NIP7 60S ribosome subunit biogenesis protein NIP7 homolog in Bos taurus

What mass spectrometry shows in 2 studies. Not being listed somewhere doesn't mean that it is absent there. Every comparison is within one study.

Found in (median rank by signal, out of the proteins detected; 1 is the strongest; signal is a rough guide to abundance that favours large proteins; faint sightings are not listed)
- myoblasts; rank 1800 of 4800 (1 study)
- blastocyst; rank 1500 of 2300 (1 study)

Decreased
- conventional differentiation medium vs undifferentiated myoblasts in myoblast medium [primary bovine myoblast lines derived from skeletal muscle and expanded in culture]: 2.2-fold (n=2)